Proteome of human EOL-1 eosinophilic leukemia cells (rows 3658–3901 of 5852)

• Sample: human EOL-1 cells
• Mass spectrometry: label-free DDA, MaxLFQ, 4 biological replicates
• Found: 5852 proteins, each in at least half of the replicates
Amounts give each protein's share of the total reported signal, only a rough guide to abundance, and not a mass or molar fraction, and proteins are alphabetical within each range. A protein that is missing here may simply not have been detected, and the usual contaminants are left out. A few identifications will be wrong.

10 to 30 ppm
• ACADS Short-chain specific acyl-CoA dehydrogenase, mitochondrial [P16219]
• ACOT9 Acyl-coenzyme A thioesterase 9, mitochondrial [Q9Y305]
• ACSL5 Long-chain-fatty-acid--CoA ligase 5 [Q9ULC5]
• AK4 Adenylate kinase 4, mitochondrial [P27144]
• AKT2 RAC-beta serine/threonine-protein kinase [P31751]
• ALG5 Dolichyl-phosphate beta-glucosyltransferase [Q9Y673]
• AMPD3 AMP deaminase 3 [Q01432]
• ANLN Anillin [Q9NQW6]
• APLP2 Amyloid beta precursor like protein 2 [Q06481]
• ARFGAP3 ADP-ribosylation factor GTPase-activating protein 3 [Q9NP61]
• ARL3 ADP-ribosylation factor-like protein 3 [P36405]
• ATAD2B ATPase family AAA domain-containing protein 2B [Q9ULI0]
• ATG4B Cysteine protease ATG4B [Q9Y4P1]
• ATP6V0A1 V-type proton ATPase 116 kDa subunit a 1 [Q93050]
• BLTP3B Bridge-like lipid transfer protein family member 3B [A0JNW5]
• BORCS7 BLOC-1-related complex subunit 7 [Q96B45]
• BRD1 Bromodomain-containing protein 1 [O95696]
• BUD23 18S rRNA (guanine-N(7))-methyltransferase [O43709]
• CASP8 Caspase-8 [Q14790]
• CBLL1 E3 ubiquitin-protein ligase Hakai [Q75N03]
• CC2D1B Coiled-coil and C2 domain-containing protein 1B [Q5T0F9]
• CCDC137 Coiled-coil domain-containing protein 137 [Q6PK04]
• CCNB1 G2/mitotic-specific cyclin-B1 [P14635]
• CD70 CD70 antigen [P32970]
• CDC27 Cell division cycle protein 27 homolog [P30260]
• CEP55 Centrosomal protein of 55 kDa [Q53EZ4]
• CFAP20 Cilia- and flagella-associated protein 20 [Q9Y6A4]
• CFAP298 Cilia- and flagella-associated protein 298 [P57076]
• CHEK2 Serine/threonine-protein kinase Chk2 [O96017]
• CHMP5 Charged multivesicular body protein 5 [Q9NZZ3]
• CHP1 Calcineurin B homologous protein 1 [Q99653]
• CLCN7 H(+)/Cl(-) exchange transporter 7 [P51798]
• CMPK2 UMP-CMP kinase 2, mitochondrial [Q5EBM0]
• CNOT4 CCR4-NOT transcription complex subunit 4 [O95628]
• COA3 Cytochrome c oxidase assembly factor 3 homolog, mitochondrial [Q9Y2R0]
• COG2 Conserved oligomeric Golgi complex subunit 2 [Q14746]
• COG6 Conserved oligomeric Golgi complex subunit 6 [Q9Y2V7]
• COG7 Conserved oligomeric Golgi complex subunit 7 [P83436]
• COMMD10 COMM domain-containing protein 10 [Q9Y6G5]
• COQ6 Ubiquinone biosynthesis monooxygenase COQ6, mitochondrial [Q9Y2Z9]
• COX7A2L Cytochrome c oxidase subunit 7A2-like, mitochondrial [O14548]
• CPNE2 Copine-2 [Q96FN4]
• CRK Adapter molecule crk [P46108]
• CRYZL1 Quinone oxidoreductase-like protein 1 [O95825]
• CSNK1G2 Casein kinase I isoform gamma-2 [P78368]
• CTPS2 CTP synthase 2 [Q9NRF8]
• CUSTOS Protein CUSTOS [Q96C57]
• DACH1 Dachshund homolog 1 [Q9UI36]
• DAGLB Diacylglycerol lipase-beta [Q8NCG7]
• DEGS1 Sphingolipid delta(4)-desaturase DES1 [O15121]
• DNAJC19 Mitochondrial import inner membrane translocase subunit TIM14 [Q96DA6]
• DNTTIP1 Deoxynucleotidyltransferase terminal-interacting protein 1 [Q9H147]
• DPH5 Diphthine methyl ester synthase [Q9H2P9]
• DST Dystonin [Q03001]
• EI24 Etoposide-induced protein 2.4 homolog [O14681]
• EIF1AD Probable RNA-binding protein EIF1AD [Q8N9N8]
• ELP4 Elongator complex protein 4 [Q96EB1]
• EMC2 ER membrane protein complex subunit 2 [Q15006]
• ERAL1 GTPase Era, mitochondrial [O75616]
• ERCC3 General transcription and DNA repair factor IIH helicase/translocase subunit XPB [P19447]
• ERCC6L DNA excision repair protein ERCC-6-like [Q2NKX8]
• ERLEC1 Endoplasmic reticulum lectin 1 [Q96DZ1]
• ETNK1 Ethanolamine kinase 1 [Q9HBU6]
• EVI2B Protein EVI2B [P34910]
• EVL Ena/VASP-like protein [Q9UI08]
• EXOSC1 Exosome complex component CSL4 [Q9Y3B2]
• FADS1 Acyl-CoA (8-3)-desaturase [O60427]
• FAIM Fas apoptotic inhibitory molecule 1 [Q9NVQ4]
• FAM76B Protein FAM76B [Q5HYJ3]
• FBXO22 F-box only protein 22 [Q8NEZ5]
• FBXW9 F-box/WD repeat-containing protein 9 [Q5XUX1]
• FTSJ1 tRNA (cytidine(32)/guanosine(34)-2'-O)-methyltransferase [Q9UET6]
• FUNDC2 FUN14 domain-containing protein 2 [Q9BWH2]
• GCH1 GTP cyclohydrolase 1 [P30793]
• GDI1 Rab GDP dissociation inhibitor alpha [P31150]
• GINS4 DNA replication complex GINS protein SLD5 [Q9BRT9]
• GLIPR2 Golgi-associated plant pathogenesis-related protein 1 [Q9H4G4]
• GMFB Glia maturation factor beta [P60983]
• GPAA1 GPI-anchor transamidase component GPAA1 [O43292]
• GPATCH8 G patch domain-containing protein 8 [Q9UKJ3]
• GPN1 GPN-loop GTPase 1 [Q9HCN4]
• GSK3A Glycogen synthase kinase-3 alpha [P49840]
• HACD2 Very-long-chain (3R)-3-hydroxyacyl-CoA dehydratase 2 [Q6Y1H2]
• HACL1 2-hydroxyacyl-CoA lyase 1 [Q9UJ83]
• HAX1 HCLS1-associated protein X-1 [O00165]
• HDAC6 Protein deacetylase HDAC6 [Q9UBN7]
• HECTD3 E3 ubiquitin-protein ligase HECTD3 [Q5T447]
• HELZ Probable helicase with zinc finger domain [P42694]
• HIGD2A HIG1 domain family member 2A, mitochondrial [Q9BW72]
• HS2ST1 Heparan sulfate 2-O-sulfotransferase 1 [Q7LGA3]
• HSD17B8 (3R)-3-hydroxyacyl-CoA dehydrogenase [Q92506]
• HSPA13 Heat shock 70 kDa protein 13 [P48723]
• HTRA2 Serine protease HTRA2, mitochondrial [O43464]
• IKZF2 Zinc finger protein Helios [Q9UKS7]
• ISOC2 Isochorismatase domain-containing protein 2 [Q96AB3]
• JMJD6 Bifunctional arginine demethylase and lysyl-hydroxylase JMJD6 [Q6NYC1]
• KATNA1 Katanin p60 ATPase-containing subunit A1 [O75449]
• KCMF1 E3 ubiquitin-protein ligase KCMF1 [Q9P0J7]
• KIAA2013 Uncharacterized protein KIAA2013 [Q8IYS2]
• KIF23 Kinesin-like protein KIF23 [Q02241]
• LDAH Lipid droplet-associated hydrolase [Q9H6V9]
• LPCAT1 Lysophosphatidylcholine acyltransferase 1 [Q8NF37]
• MAP2K7 Dual specificity mitogen-activated protein kinase kinase 7 [O14733]
• MAP7D3 MAP7 domain-containing protein 3 [Q8IWC1]
• MAPK1IP1L MAPK-interacting and spindle-stabilizing protein-like [Q8NDC0]
• MCAT Malonyl-CoA-acyl carrier protein transacylase, mitochondrial [Q8IVS2]
• MED15 Mediator of RNA polymerase II transcription subunit 15 [Q96RN5]
• MED16 Mediator of RNA polymerase II transcription subunit 16 [Q9Y2X0]
• MED4 Mediator of RNA polymerase II transcription subunit 4 [Q9NPJ6]
• MED8 Mediator of RNA polymerase II transcription subunit 8 [Q96G25]
• METTL1 tRNA (guanine-N(7)-)-methyltransferase [Q9UBP6]
• METTL16 RNA N(6)-adenosine-methyltransferase METTL16 [Q86W50]
• MICU1 Calcium uptake protein 1, mitochondrial [Q9BPX6]
• MIDEAS Mitotic deacetylase-associated SANT domain protein [Q6PJG2]
• MIOS GATOR2 complex protein MIOS [Q9NXC5]
• MKRN2 E3 ubiquitin-protein ligase makorin-2 [Q9H000]
• MLKL Mixed lineage kinase domain-like protein [Q8NB16]
• MNAT1 CDK-activating kinase assembly factor MAT1 [P51948]
• MORF4L2 Mortality factor 4-like protein 2 [Q15014]
• MPDU1 Mannose-P-dolichol utilization defect 1 protein [O75352]
• MPZL1 Myelin protein zero-like protein 1 [O95297]
• MRPL28 Large ribosomal subunit protein bL28m [Q13084]
• MRPL40 Large ribosomal subunit protein mL40 [Q9NQ50]
• MRPL41 Large ribosomal subunit protein mL41 [Q8IXM3]
• MRPS14 Small ribosomal subunit protein uS14m [O60783]
• MTCL2 Microtubule cross-linking factor 2 [O94964]
• N4BP2 NEDD4-binding protein 2 [Q86UW6]
• NAA20 N-alpha-acetyltransferase 20 [P61599]
• NAAA N-acylethanolamine-hydrolyzing acid amidase [Q02083]
• NACC1 Nucleus accumbens-associated protein 1 [Q96RE7]
• NCF1/NCF1B/NCF1C Neutrophil cytosol factor 1 [P14598]
• NCK1 SH2/SH3 adapter protein NCK1 [P16333]
• NDUFA2 NADH dehydrogenase [ubiquinone] 1 alpha subcomplex subunit 2 [O43678]
• NDUFB8 NADH dehydrogenase [ubiquinone] 1 beta subcomplex subunit 8, mitochondrial [O95169]
• NFKBIB NF-kappa-B inhibitor beta [Q15653]
• NFYB Nuclear transcription factor Y subunit beta [P25208]
• NR3C1 Glucocorticoid receptor [P04150]
• NRM Nurim [Q8IXM6]
• NT5C 5'(3')-deoxyribonucleotidase, cytosolic type [Q8TCD5]
• NUB1 NEDD8 ultimate buster 1 [Q9Y5A7]
• NUDT16L1 Tudor-interacting repair regulator protein [Q9BRJ7]
• NUDT4 Diphosphoinositol polyphosphate phosphohydrolase 2 [Q9NZJ9]
• NUF2 Kinetochore protein Nuf2 [Q9BZD4]
• OVCA2 Esterase OVCA2 [Q8WZ82]
• PALS2 Protein PALS2 [Q9NZW5]
• PATZ1 POZ-, AT hook-, and zinc finger-containing protein 1 [Q9HBE1]
• PAXBP1 PAX3- and PAX7-binding protein 1 [Q9Y5B6]
• PDLIM2 PDZ and LIM domain protein 2 [Q96JY6]
• PDLIM7 PDZ and LIM domain protein 7 [Q9NR12]
• PHC2 Polyhomeotic-like protein 2 [Q8IXK0]
• PI4KB Phosphatidylinositol 4-kinase beta [Q9UBF8]
• PIAS1 E3 SUMO-protein ligase PIAS1 [O75925]
• PLBD2 Putative phospholipase B-like 2 [Q8NHP8]
• PLCB3 1-phosphatidylinositol 4,5-bisphosphate phosphodiesterase beta-3 [Q01970]
• PLEKHO2 Pleckstrin homology domain-containing family O member 2 [Q8TD55]
• PLK1 Serine/threonine-protein kinase PLK1 [P53350]
• PNISR Arginine/serine-rich protein PNISR [Q8TF01]
• POLE4 DNA polymerase epsilon subunit 4 [Q9NR33]
• POM121 Nuclear envelope pore membrane protein POM 121 [Q96HA1]
• POU2F1 POU domain, class 2, transcription factor 1 [P14859]
• PPP2R5E Serine/threonine-protein phosphatase 2A 56 kDa regulatory subunit epsilon isoform [Q16537]
• PRKAR2B cAMP-dependent protein kinase type II-beta regulatory subunit [P31323]
• PSD4 PH and SEC7 domain-containing protein 4 [Q8NDX1]
• PTGR3 Prostaglandin reductase 3 [Q8N4Q0]
• PTP4A2 Protein tyrosine phosphatase type IVA 2 [Q12974]
• PTPRJ Receptor-type tyrosine-protein phosphatase eta [Q12913]
• PURA Transcriptional activator protein Pur-alpha [Q00577]
• RABGAP1L Rab GTPase-activating protein 1-like [Q5R372]
• RABGGTB Geranylgeranyl transferase type-2 subunit beta [P53611]
• RACGAP1 Rac GTPase-activating protein 1 [Q9H0H5]
• RAD18 E3 ubiquitin-protein ligase RAD18 [Q9NS91]
• RAP2C Ras-related protein Rap-2c [Q9Y3L5]
• RB1CC1 RB1-inducible coiled-coil protein 1 [Q8TDY2]
• RBBP9 Serine hydrolase RBBP9 [O75884]
• RCC1L RCC1-like G exchanging factor-like protein [Q96I51]
• RDH14 Retinol dehydrogenase 14 [Q9HBH5]
• REPIN1 DNA-binding protein REPIN1 [Q9BWE0]
• RFX1 MHC class II regulatory factor RFX1 [P22670]
• RMND5A E3 ubiquitin-protein transferase RMND5A [Q9H871]
• RNASE6 Ribonuclease K6 [Q93091]
• RNASEL 2-5A-dependent ribonuclease [Q05823]
• RSRC1 Serine/Arginine-related protein 53 [Q96IZ7]
• SATB2 DNA-binding protein SATB2 [Q9UPW6]
• SCML2 Sex comb on midleg-like protein 2 [Q9UQR0]
• SCYL2 SCY1-like protein 2 [Q6P3W7]
• SERPINB6 Serpin B6 [P35237]
• SETD2 Histone-lysine N-methyltransferase SETD2 [Q9BYW2]
• SH3BP5L SH3 domain-binding protein 5-like [Q7L8J4]
• SLC16A3 Monocarboxylate transporter 4 [O15427]
• SLC27A4 Long-chain fatty acid transport protein 4 [Q6P1M0]
• SLC2A1 Solute carrier family 2, facilitated glucose transporter member 1 [P11166]
• SLC38A10 Solute carrier family 38 member 10 [Q9HBR0]
• SLX9 Ribosome biogenesis protein SLX9 homolog [Q9NSI2]
• SMG1 Serine/threonine-protein kinase SMG1 [Q96Q15]
• SNUPN Snurportin-1 [O95149]
• SNX18 Sorting nexin-18 [Q96RF0]
• SNX9 Sorting nexin-9 [Q9Y5X1]
• SOAT1 Sterol O-acyltransferase 1 [P35610]
• SP3 Transcription factor Sp3 [Q02447]
• SRBD1 S1 RNA-binding domain-containing protein 1 [Q8N5C6]
• SRGN Serglycin [P10124]
• STK38L Serine/threonine-protein kinase 38-like [Q9Y2H1]
• STRN3 Striatin-3 [Q13033]
• STRN4 Striatin-4 [Q9NRL3]
• STX8 Syntaxin-8 [Q9UNK0]
• SUN1 SUN domain-containing protein 1 [O94901]
• TAF2 Transcription initiation factor TFIID subunit 2 [Q6P1X5]
• TAF4 Transcription initiation factor TFIID subunit 4 [O00268]
• TBC1D10B TBC1 domain family member 10B [Q4KMP7]
• TDP1 Tyrosyl-DNA phosphodiesterase 1 [Q9NUW8]
• TDP2 Tyrosyl-DNA phosphodiesterase 2 [O95551]
• TEX264 Testis-expressed protein 264 [Q9Y6I9]
• THEM6 Protein THEM6 [Q8WUY1]
• TIGAR Fructose-2,6-bisphosphatase TIGAR [Q9NQ88]
• TMED8 Protein TMED8 [Q6PL24]
• TMEM167A Protein kish-A [Q8TBQ9]
• TMEM192 Transmembrane protein 192 [Q8IY95]
• TNFAIP2 Tumor necrosis factor alpha-induced protein 2 [Q03169]
• TOR1B Torsin-1B [O14657]
• TRAPPC9 Trafficking protein particle complex subunit 9 [Q96Q05]
• TRIAP1 TP53-regulated inhibitor of apoptosis 1 [O43715]
• TTC9C Tetratricopeptide repeat protein 9C [Q8N5M4]
• TUT7 Terminal uridylyltransferase 7 [Q5VYS8]
• UBE2G2 Ubiquitin-conjugating enzyme E2 G2 [P60604]
• UBR1 E3 ubiquitin-protein ligase UBR1 [Q8IWV7]
• UNK RING finger protein unkempt homolog [Q9C0B0]
• URM1 Ubiquitin-related modifier 1 [Q9BTM9]
• USF1 Upstream stimulatory factor 1 [P22415]
• USP16 Ubiquitin carboxyl-terminal hydrolase 16 [Q9Y5T5]
• USP3 Ubiquitin carboxyl-terminal hydrolase 3 [Q9Y6I4]
• VAMP7 Vesicle-associated membrane protein 7 [P51809]
• VKORC1L1 Vitamin K epoxide reductase complex subunit 1-like protein 1 [Q8N0U8]
• VPS45 Vacuolar protein sorting-associated protein 45 [Q9NRW7]
• VPS53 Vacuolar protein sorting-associated protein 53 homolog [Q5VIR6]
• VPS8 Vacuolar protein sorting-associated protein 8 homolog [Q8N3P4]
• WBP2 WW domain-binding protein 2 [Q969T9]
• WDR37 WD repeat-containing protein 37 [Q9Y2I8]
• ZBTB11 Zinc finger and BTB domain-containing protein 11 [O95625]
• ZCCHC3 Zinc finger CCHC domain-containing protein 3 [Q9NUD5]
• ZMIZ1 Zinc finger MIZ domain-containing protein 1 [Q9ULJ6]
• ZNF146 Zinc finger protein OZF [Q15072]
• ZNF22 Zinc finger protein 22 [P17026]
• ZNF428 Zinc finger protein 428 [Q96B54]
• ZNF574 Zinc finger protein 574 [Q6ZN55]